MGAL_10B034809 Calcium-transporting ATPase, Mytilus galloprovincialis

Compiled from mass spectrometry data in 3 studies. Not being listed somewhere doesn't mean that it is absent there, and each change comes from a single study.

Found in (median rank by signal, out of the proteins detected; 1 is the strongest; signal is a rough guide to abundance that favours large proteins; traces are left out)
• oocytes | #52 of 2700 (1 study)
• gill | #280 of 3600 (1 study)
• hemocytes | #390 of 1100 (1 study)